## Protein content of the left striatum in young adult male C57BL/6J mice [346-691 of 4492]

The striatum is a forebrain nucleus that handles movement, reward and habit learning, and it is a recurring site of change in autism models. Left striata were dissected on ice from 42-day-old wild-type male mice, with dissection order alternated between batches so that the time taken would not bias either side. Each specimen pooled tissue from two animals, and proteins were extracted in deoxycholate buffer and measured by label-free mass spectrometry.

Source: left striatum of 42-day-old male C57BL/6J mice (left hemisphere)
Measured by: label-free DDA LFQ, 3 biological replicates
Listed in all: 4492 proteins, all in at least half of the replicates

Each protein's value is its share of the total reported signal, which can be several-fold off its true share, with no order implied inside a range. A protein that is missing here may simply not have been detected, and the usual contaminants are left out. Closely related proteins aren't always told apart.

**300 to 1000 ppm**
Aak1 – AP2-associated protein kinase 1 [Q3UHJ0]
Aars1 – Alanine--tRNA ligase, cytoplasmic [Q8BGQ7]
Acot7 – Cytosolic acyl coenzyme A thioester hydrolase [Q91V12]
Actn4 – Alpha-actinin-4 [P57780]
Actr1b – Beta-centractin [Q8R5C5]
Actr2 – Actin-related protein 2 [P61161]
Adcy5 – Adenylate cyclase type 5 [P84309]
Agk – Acylglycerol kinase, mitochondrial [Q9ESW4]
Ahcyl1 – S-adenosylhomocysteine hydrolase-like protein 1 [Q80SW1]
Akr1a1 – Aldo-keto reductase family 1 member A1 [Q9JII6]
Aldh1b1 – Aldehyde dehydrogenase X, mitochondrial [Q9CZS1]
Aldh1l1 – Cytosolic 10-formyltetrahydrofolate dehydrogenase [Q8R0Y6]
Aldh2 – Aldehyde dehydrogenase, mitochondrial [P47738]
Aldh7a1 – Alpha-aminoadipic semialdehyde dehydrogenase [Q9DBF1]
Ank3 – 480-kDa ankyrinG [W6PPR4]
Arhgap1 – Rho GTPase-activating protein 1 [Q5FWK3]
Arpc1a – Actin-related protein 2/3 complex subunit 1A [Q9R0Q6]
Arpc2 – Actin-related protein 2/3 complex subunit 2 [Q9CVB6]
Atp1b2 – Sodium/potassium-transporting ATPase subunit beta-2 [P14231]
Atp5pf – ATP synthase peripheral stalk subunit F6, mitochondrial [P97450]
Atp6v1d – V-type proton ATPase subunit D [P57746]
Bcan – Brevican core protein [Q61361]
Bdh1 – D-beta-hydroxybutyrate dehydrogenase, mitochondrial [Q80XN0]
C1qbp – Complement component 1 Q subcomponent-binding protein, mitochondrial [O35658]
Cacna2d1 – Voltage-dependent calcium channel subunit alpha-2/delta-1 [O08532]
Cacna2d3 – Voltage-dependent calcium channel subunit alpha-2/delta-3 [Q9Z1L5]
Camk4 – Calcium/calmodulin-dependent protein kinase type IV [P08414]
Capza2 – F-actin-capping protein subunit alpha-2 [P47754]
Capzb – F-actin-capping protein subunit beta [P47757]
Cbr1 – Carbonyl reductase [NADPH] 1 [P48758]
Cct2 – T-complex protein 1 subunit beta [P80314]
Cct5 – T-complex protein 1 subunit epsilon [P80316]
Cct6a – T-complex protein 1 subunit zeta [P80317]
Cct8 – T-complex protein 1 subunit theta [P42932]
Cd81 – CD81 antigen [P35762]
Cdc42 – Cell division control protein 42 homolog [P60766]
Cisd1 – CDGSH iron-sulfur domain-containing protein 1 [Q91WS0]
Clta – Clathrin light chain A [O08585]
Cltb – Clathrin light chain B [Q6IRU5]
Cndp2 – Cytosolic non-specific dipeptidase [Q9D1A2]
Coro1c – Coronin-1C [Q9WUM4]
Cplx1 – Complexin-1 [P63040]
Crip2 – Cysteine-rich protein 2 [Q9DCT8]
Csnk2a1 – Casein kinase II subunit alpha [Q60737]
Csrp1 – Cysteine and glycine-rich protein 1 [P97315]
Ctbp1 – C-terminal-binding protein 1 [O88712]
Ctnnb1 – Catenin beta-1 [Q02248]
Ctnnd2 – Catenin delta-2 [O35927]
Cttn – Src substrate cortactin [Q60598]
Dbi – Acyl-CoA-binding protein [P31786]
Dclk1 – Serine/threonine-protein kinase DCLK1 [Q9JLM8]
Dctn1 – Dynactin subunit 1 [O08788]
Dctn2 – Dynactin subunit 2 [Q99KJ8]
Ddx5 – Probable ATP-dependent RNA helicase DDX5 [Q61656]
Dgkb – Diacylglycerol kinase beta [Q6NS52]
Dlg2 – Disks large homolog 2 [Q91XM9]
Dmtn – Dematin [Q9WV69]
Dnaja2 – DnaJ homolog subfamily A member 2 [Q9QYJ0]
Dnajc5 – DnaJ homolog subfamily C member 5 [P60904]
Dnm3 – Dynamin-3 [Q8BZ98]
Dpp6 – A-type potassium channel modulatory protein DPP6 [Q9Z218]
Dstn – Destrin [Q9R0P5]
Dynll2 – Dynein light chain 2, cytoplasmic [Q9D0M5]
Eef1g – Elongation factor 1-gamma [Q9D8N0]
Ehd3 – EH domain-containing protein 3 [Q9QXY6]
Eif5a – Eukaryotic translation initiation factor 5A-1 [P63242]
Elfn2 – Protein phosphatase 1 regulatory subunit 29 [Q68FM6]
Epb4.1l2 – Band 4.1-like protein 2 [Q80UE5]
Epb41l1 – Band 4.1-like protein 1 [Q9Z2H5]
Esd – S-formylglutathione hydrolase [Q9R0P3]
Fabp5 – Fatty acid-binding protein 5 [Q05816]
Ganab – Neutral alpha-glucosidase AB [Q8BHN3]
Git1 – ARF GTPase-activating protein GIT1 [Q68FF6]
Gm20425 – Predicted gene 20425 [E9Q035]
Gnaq – Guanine nucleotide-binding protein G(q) subunit alpha [P21279]
Gphn – Gephyrin [Q8BUV3]
Gpm6b – Neuronal membrane glycoprotein M6-b [P35803]
H2ax – Histone H2AX [P27661]
Hadha – Trifunctional enzyme subunit alpha, mitochondrial [Q8BMS1]
Hdhd2 – Haloacid dehalogenase-like hydrolase domain-containing protein 2 [Q3UGR5]
Hint1 – Adenosine 5'-monophosphoramidase HINT1 [P70349]
Hnrnpa1 – Heterogeneous nuclear ribonucleoprotein A1 [P49312]
Hnrnph1 – Heterogeneous nuclear ribonucleoprotein H [O35737]
Homer1 – Homer protein homolog 1 [Q9Z2Y3]
Hpcal4 – Hippocalcin-like protein 4 [Q8BGZ1]
Icam5 – Intercellular adhesion molecule 5 [Q60625]
Igsf8 – Immunoglobulin superfamily member 8 [Q8R366]
Inf2 – Inverted formin-2 [Q0GNC1]
Itsn1 – Intersectin-1 [E9Q0N0]
Kif21a – Kinesin-like protein KIF21A [Q9QXL2]
Kpnb1 – Importin subunit beta-1 [P70168]
L1cam – Neural cell adhesion molecule L1 [P11627]
Lap3 – Cytosol aminopeptidase [Q9CPY7]
Letm1 – Mitochondrial proton/calcium exchanger protein [Q9Z2I0]
Lonp1 – Lon protease homolog, mitochondrial [Q8CGK3]
Lrpprc – Leucine-rich PPR motif-containing protein, mitochondrial [Q6PB66]
Lsamp – Limbic system-associated membrane protein [Q8BLK3]
Macf1 – Microtubule-actin cross-linking factor 1 [F7ACR9]
Marcks – Myristoylated alanine-rich C-kinase substrate [P26645]
Me2 – NAD-dependent malic enzyme, mitochondrial [Q99KE1]
Me3 – NADP-dependent malic enzyme, mitochondrial [Q8BMF3]
Mog – Myelin-oligodendrocyte glycoprotein [Q61885]
Mtpn – Myotrophin [P62774]
Myh9 – Myosin-9 [Q8VDD5]
Myl6 – Myosin light polypeptide 6 [Q60605]
Myo18a – Unconventional myosin-XVIIIa [Q9JMH9]
Napa – Alpha-soluble NSF attachment protein [Q9DB05]
Napg – Gamma-soluble NSF attachment protein [Q9CWZ7]
Nbea – Neurobeachin [Q9EPN1]
Ncald – Neurocalcin-delta [Q91X97]
Ncan – Neurocan core protein [P55066]
Ncl – Nucleolin [P09405]
Ndrg4 – Protein NDRG4 [Q8BTG7]
Ndufa8 – NADH dehydrogenase [ubiquinone] 1 alpha subcomplex subunit 8 [Q9DCJ5]
Ndufb10 – NADH dehydrogenase [ubiquinone] 1 beta subcomplex subunit 10 [Q9DCS9]
Ndufb9 – NADH dehydrogenase [ubiquinone] 1 beta subcomplex subunit 9 [Q9CQJ8]
Ndufv2 – NADH dehydrogenase [ubiquinone] flavoprotein 2, mitochondrial [Q9D6J6]
Negr1 – Neuronal growth regulator 1 [Q80Z24]
Ngef – Ephexin-1 [Q8CHT1]
Nipsnap1 – Protein NipSnap homolog 1 [O55125]
Nipsnap2 – Protein NipSnap homolog 2 [O55126]
Nme1 – Nucleoside diphosphate kinase A [P15532]
Npm1 – Nucleophosmin [Q61937]
Nrcam – Neuronal cell adhesion molecule [Q810U4]
Ntm – Neurotrimin [Q99PJ0]
Ola1 – Obg-like ATPase 1 [Q9CZ30]
Omg – Oligodendrocyte-myelin glycoprotein [Q63912]
Opcml – Opioid binding protein/cell adhesion molecule-like [G5E8G3]
Osbpl1a – Oxysterol-binding protein-related protein 1 [Q91XL9]
Otub1 – Ubiquitin thioesterase OTUB1 [Q7TQI3]
Oxr1 – Oxidation resistance protein 1 [Q4KMM3]
P4hb – Protein disulfide-isomerase [P09103]
Pabpc1 – Polyadenylate-binding protein 1 [P29341]
Pak1 – Serine/threonine-protein kinase PAK 1 [O88643]
Pcbp2 – Poly(rC)-binding protein 2 [Q61990]
Pea15 – Astrocytic phosphoprotein PEA-15 [Q62048]
Penk – Proenkephalin-A [P22005]
Pfkl – ATP-dependent 6-phosphofructokinase, liver type [P12382]
Pfn1 – Profilin-1 [P62962]
Pfn2 – Profilin-2 [Q9JJV2]
Pgm1 – Phosphoglucomutase-1 [Q9D0F9]
Phactr1 – Phosphatase and actin regulator 1 [Q2M3X8]
Phb2 – Prohibitin-2 [O35129]
Phgdh – D-3-phosphoglycerate dehydrogenase [Q61753]
Phyhip – Phytanoyl-CoA hydroxylase-interacting protein [Q8K0S0]
Pitpna – Phosphatidylinositol transfer protein alpha isoform [P53810]
Ppa1 – Inorganic pyrophosphatase [Q9D819]
Ppp3cb – Serine/threonine-protein phosphatase 2B catalytic subunit beta isoform [P48453]
Prdx3 – Thioredoxin-dependent peroxide reductase, mitochondrial [P20108]
Prkaca – cAMP-dependent protein kinase catalytic subunit alpha [P05132]
Prrt2 – Proline-rich transmembrane protein 2 [E9PUL5]
Psma1 – Proteasome subunit alpha type-1 [Q9R1P4]
Ptpn5 – Tyrosine-protein phosphatase non-receptor type 5 [P54830]
Pura – Transcriptional activator protein Pur-alpha [P42669]
Qdpr – Dihydropteridine reductase [Q8BVI4]
Rab1 – RAB1A, member RAS oncogene family [Q5SW88]
Rab14 – Ras-related protein Rab-14 [Q91V41]
Rab3c – Ras-related protein Rab-3C [P62823]
Rab7a – Ras-related protein Rab-7a [P51150]
Rac1 – Ras-related C3 botulinum toxin substrate 1 [P63001]
Ran – GTP-binding nuclear protein Ran [P62827]
Rap1a – Ras-related protein Rap-1A [P62835]
Rap1gap – Rap1 GTPase-activating protein 1 [A2ALS5]
Rhoa/Rhoc – Transforming protein RhoA [Q9QUI0]
Rock2 – Rho-associated protein kinase 2 [P70336]
Rph3a – Rabphilin-3A [P47708]
Rpsa – Small ribosomal subunit protein uS2 [P14206]
S100b – Protein S100-B [P50114]
Sdhb – Succinate dehydrogenase [ubiquinone] iron-sulfur subunit, mitochondrial [Q9CQA3]
Septin6 – Septin-6 [Q9R1T4]
Septin8 – Septin-8 [Q8CHH9]
Set – Protein SET [Q9EQU5]
Sfpq – Splicing factor, proline- and glutamine-rich [Q8VIJ6]
Sgip1 – SH3-containing GRB2-like protein 3-interacting protein 1 [Q8VD37]
Sh3glb2 – Endophilin-B2 [Q8R3V5]
Sirpa – Tyrosine-protein phosphatase non-receptor type substrate 1 [P97797]
Slc17a7 – Vesicular glutamate transporter 1 [Q3TXX4]
Slc25a11 – Mitochondrial 2-oxoglutarate/malate carrier protein [Q9CR62]
Slc4a4 – Anion exchange protein [E9Q8N8]
Smpd3 – Sphingomyelin phosphodiesterase 3 [Q9JJY3]
Sptb – Spectrin beta chain, erythrocytic [P15508]
Srr – Serine racemase [Q9QZX7]
Stmn1 – Stathmin [P54227]
Strn – Striatin [O55106]
Suclg1 – Succinate--CoA ligase [ADP/GDP-forming] subunit alpha, mitochondrial [Q9WUM5]
Sv2a – Synaptic vesicle glycoprotein 2A [Q9JIS5]
Sv2b – Synaptic vesicle glycoprotein 2B [Q8BG39]
Synpo – Synaptopodin [Q8CC35]
Tagln3 – Transgelin-3 [Q9R1Q8]
Tcp1 – T-complex protein 1 subunit alpha [P11983]
Tln2 – Talin-2 [Q71LX4]
Tubb6 – Tubulin beta-6 chain [Q922F4]
Ube2n – Ubiquitin-conjugating enzyme E2 N [P61089]
Uqcrb – Cytochrome b-c1 complex subunit 7 [Q9D855]
Uqcrh – Cytochrome b-c1 complex subunit 6, mitochondrial [P99028]
Vamp2 – Vesicle-associated membrane protein 2 [P63044]
Vamp3 – Vesicle-associated membrane protein 3 [P63024]
Vdac3 – Voltage-dependent anion channel 3 [Q5EBQ0]
Vps35 – Vacuolar protein sorting-associated protein 35 [Q9EQH3]
Wasf1 – Actin-binding protein WASF1 [Q8R5H6]
Wdr7 – WD repeat-containing protein 7 [Q920I9]
Ywhah – 14-3-3 protein eta [P68510]

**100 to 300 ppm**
2310035C23Rik – RIKEN cDNA 2310035C23 gene [A0A087WSS1]
Acat2 – Acetyl-CoA acetyltransferase, cytosolic [Q8CAY6]
Ache – Acetylcholinesterase [P21836]
Acsl6 – Long-chain-fatty-acid--CoA ligase 6 [Q91WC3]
Actr3b – Actin-related protein 3B [Q641P0]
Adam22 – Disintegrin and metalloproteinase domain-containing protein 22 [Q9R1V6]
Adap1 – ArfGAP with dual PH domains 1 [E9PY16]
Adh5 – Alcohol dehydrogenase class-3 [P28474]
Akr1b1 – Aldo-keto reductase family 1 member B1 [P45376]
Aldh6a1 – Methylmalonate-semialdehyde/malonate-semialdehyde dehydrogenase [acylating], mitochondrial [Q9EQ20]
Anxa5 – Annexin A5 [P48036]
Ap3b2 – AP-3 complex subunit beta-2 [Q9JME5]
Ap3d1 – AP-3 complex subunit delta-1 [O54774]
Arf5 – ADP-ribosylation factor 5 [P84084]
Arfgap1 – ADP-ribosylation factor GTPase-activating protein 1 [Q9EPJ9]
Arpc3 – Actin-related protein 2/3 complex subunit 3 [Q9JM76]
Arpc5l – Actin-related protein 2/3 complex subunit 5-like protein [Q9D898]
Asrgl1 – Isoaspartyl peptidase/L-asparaginase [Q8C0M9]
Atl1 – Atlastin-1 [Q8BH66]
Atp5if1 – ATPase inhibitor, mitochondrial [O35143]
Atp5mf – ATP synthase F(0) complex subunit f, mitochondrial [P56135]
Atp5mg – ATP synthase F(0) complex subunit g, mitochondrial [Q9CPQ8]
Bcas1 – Breast carcinoma-amplified sequence 1 homolog [Q80YN3]
Cadm1 – Cell adhesion molecule 1 [Q8R5M8]
Cask – Peripheral plasma membrane protein CASK [O70589]
Cbr3 – Carbonyl reductase [NADPH] 3 [Q8K354]
Cct4 – T-complex protein 1 subunit delta [P80315]
Cct7 – T-complex protein 1 subunit eta [P80313]
Clasp2 – CLIP-associating protein 2 [Q8BRT1]
Cldn11 – Claudin-11 [Q60771]
Cnrip1 – CB1 cannabinoid receptor-interacting protein 1 [Q5M8N0]
Coro7 – Coronin-7 [Q9D2V7]
Cox6c – Cytochrome c oxidase subunit 6C [Q9CPQ1]
Cox7a2 – Cytochrome c oxidase subunit 7A2, mitochondrial [P48771]
Cpne5 – Copine-5 [Q8JZW4]
Ctsb – Cathepsin B [P10605]
Ctsd – Cathepsin D [P18242]
Cyb5r3 – NADH-cytochrome b5 reductase 3 [Q9DCN2]
Dhx9 – ATP-dependent RNA helicase A [O70133]
Dlg3 – Discs, large homolog 3 (Drosophila), isoform CRA_c [Q80TH1]
Dlgap3 – Disks large-associated protein 3 [Q6PFD5]
Dnaja1 – DnaJ homolog subfamily A member 1 [P63037]
Dync1li1 – Cytoplasmic dynein 1 light intermediate chain 1 [Q8R1Q8]
Eef1b – Elongation factor 1-beta [O70251]
Efhd2 – EF-hand domain-containing protein D2 [Q9D8Y0]
Eif4h – Eukaryotic translation initiation factor 4H [Q9WUK2]
Eprs1 – Bifunctional glutamate/proline--tRNA ligase [Q8CGC7]
Etfa – Electron transfer flavoprotein subunit alpha, mitochondrial [Q99LC5]
Fth1 – Ferritin heavy chain [P09528]
Gad2 – Glutamate decarboxylase 2 [P48320]
Gdap1 – Ganglioside-induced differentiation-associated protein 1 [O88741]
Gfap – Glial fibrillary acidic protein [P03995]
Glo1 – Lactoylglutathione lyase [Q9CPU0]
Gmfb – Glia maturation factor beta [Q9CQI3]
Gmps – GMP synthase [glutamine-hydrolyzing] [Q3THK7]
Gnai1 – Guanine nucleotide-binding protein G(i) subunit alpha-1 [B2RSH2]
Gng2 – Guanine nucleotide-binding protein G(I)/G(S)/G(O) subunit gamma-2 [P63213]
Gng3 – Guanine nucleotide-binding protein G(I)/G(S)/G(O) subunit gamma-3 [P63216]
Gpd1 – Glycerol-3-phosphate dehydrogenase [NAD(+)], cytoplasmic [P13707]
Gpr158 – Metabotropic glycine receptor [Q8C419]
Gprin3 – G protein-regulated inducer of neurite outgrowth 3 [Q8BWS5]
Gria2 – Glutamate receptor 2 [P23819]
Gsk3b – Glycogen synthase kinase-3 beta [Q9WV60]
Gsn – Gelsolin [P13020]
Gstm5 – Glutathione S-transferase Mu 5 [P48774]
H3c2 – Histone H3.2 [P84228]
Hnrnpd – Heterogeneous nuclear ribonucleoprotein D0 [Q60668]
Hnrnpm – Heterogeneous nuclear ribonucleoprotein M [Q9D0E1]
Hprt1 – Hypoxanthine-guanine phosphoribosyltransferase [P00493]
Hras – GTPase HRas [Q61411]
Hyou1 – Hypoxia up-regulated protein 1 [Q9JKR6]
Iars2 – Isoleucine--tRNA ligase, mitochondrial [Q8BIJ6]
Idh1 – Isocitrate dehydrogenase [NADP] cytoplasmic [O88844]
Ipo5 – Importin-5 [Q8BKC5]
Itpa – Inosine triphosphate pyrophosphatase [Q9D892]
Kif5c – Kinesin heavy chain isoform 5C [P28738]
Lasp1 – LIM and SH3 domain protein 1 [Q61792]
Lrp1 – Prolow-density lipoprotein receptor-related protein 1 [Q91ZX7]
Lrrc7 – Leucine-rich repeat-containing protein 7 [Q80TE7]
Lta4h – Leukotriene A-4 hydrolase [P24527]
Ly6h – Lymphocyte antigen 6H [Q9WUC3]
Map4 – Microtubule-associated protein 4 [P27546]
Mapre3 – Microtubule-associated protein RP/EB family member 3 [Q6PER3]
Mgst3 – Glutathione S-transferase 3, mitochondrial [Q9CPU4]
Micos13 – MICOS complex subunit MIC13 [Q8R404]
Mtco1 – Cytochrome c oxidase subunit 1 [P00397]
Nap1l1 – Nucleosome assembly protein 1-like 1 [P28656]
Naxd – ATP-dependent (S)-NAD(P)H-hydrate dehydratase [Q9CZ42]
Ndrg1 – Protein NDRG1 [Q62433]
Ndrg3 – Protein NDRG3 [Q9QYF9]
Ndufa12 – NADH dehydrogenase [ubiquinone] 1 alpha subcomplex subunit 12 [Q7TMF3]
Ndufa13 – NADH dehydrogenase [ubiquinone] 1 alpha subcomplex subunit 13 [Q9ERS2]
Ndufa5 – NADH dehydrogenase [ubiquinone] 1 alpha subcomplex subunit 5 [Q9CPP6]
Ndufb5 – NADH dehydrogenase [ubiquinone] 1 beta subcomplex subunit 5, mitochondrial [Q9CQH3]
Ndufs4 – NADH dehydrogenase [ubiquinone] iron-sulfur protein 4, mitochondrial [Q9CXZ1]
Ndufs6 – NADH dehydrogenase [ubiquinone] iron-sulfur protein 6, mitochondrial [P52503]
Necap1 – Adaptin ear-binding coat-associated protein 1 [Q9CR95]
Nsfl1c – NSFL1 cofactor p47 [Q9CZ44]
Ogt – UDP-N-acetylglucosamine--peptide N-acetylglucosaminyltransferase 110 kDa subunit [Q8CGY8]
Palm – Paralemmin-1 [Q9Z0P4]
Pdxp – Chronophin [P60487]
Pgrmc1 – Membrane-associated progesterone receptor component 1 [O55022]
Pip5k1c – Phosphatidylinositol 4-phosphate 5-kinase type-1 gamma [O70161]
Ppfia3 – Liprin-alpha-3 [P60469]
Ppid – Peptidyl-prolyl cis-trans isomerase D [Q9CR16]
Ppp1r9b – Neurabin-2 [Q6R891]
Ppp2r5d – Serine/threonine-protein phosphatase 2A 56 kDa regulatory subunit [Q91V89]
Prkce – Protein kinase C epsilon type [P16054]
Psat1 – Phosphoserine aminotransferase [Q99K85]
Psd3 – PH and SEC7 domain-containing protein 3 [Q2PFD7]
Psip1 – PC4 and SFRS1-interacting protein [Q99JF8]
Psma7 – Proteasome subunit alpha type-7 [Q9Z2U0]
Psmb2 – Proteasome subunit beta type-2 [Q9R1P3]
Psmc4 – 26S proteasome regulatory subunit 6B [P54775]
Psmd2 – 26S proteasome non-ATPase regulatory subunit 2 [Q8VDM4]
Ptpa – Serine/threonine-protein phosphatase 2A activator [P58389]
Ptprd – Receptor-type tyrosine-protein phosphatase delta [Q64487]
Ptprz1 – Receptor-type tyrosine-protein phosphatase zeta [B9EKR1]
Purb – Transcriptional regulator protein Pur-beta [O35295]
Rab10 – Ras-related protein Rab-10 [P61027]
Rab11b/Rab11a – Ras-related protein Rab-11B [P46638]
Rab2a – Ras-related protein Rab-2A [P53994]
Rab6b – Ras-related protein Rab-6B [P61294]
Rap2b – Ras-related protein Rap-2b [P61226]
Rasal1 – RasGAP-activating-like protein 1 [Q9Z268]
Rgs7 – Regulator of G-protein signaling 7 [O54829]
Rplp2 – Large ribosomal subunit protein P2 [P99027]
Rufy3 – Protein RUFY3 [Q9D394]
Sars1 – Serine--tRNA ligase, cytoplasmic [P26638]
Scamp1 – Secretory carrier-associated membrane protein 1 [Q8K021]
Sh3bgrl3 – SH3 domain-binding glutamic acid-rich-like protein 3 [Q91VW3]
Skp1 – S-phase kinase-associated protein 1 [Q9WTX5]
Sncg – Gamma-synuclein [Q9Z0F7]
Syne1 – Nesprin-1 [Q6ZWR6]
Taldo1 – Transaldolase [Q93092]
Tceal5 – Transcription elongation factor A protein-like 5 [Q8CCT4]
Tmod2 – Tropomodulin-2 [Q9JKK7]
Tpp2 – Tripeptidyl-peptidase 2 [Q64514]
Tpt1 – Translationally-controlled tumor protein [P63028]
Txn – Thioredoxin [P10639]
Ube2l3 – Ubiquitin-conjugating enzyme E2 L3 [P68037]
Usp9x – Ubiquitin carboxyl-terminal hydrolase 9X [P70398]
Vat1l – Synaptic vesicle membrane protein VAT-1 homolog-like [Q80TB8]
Vim – Vimentin [P20152]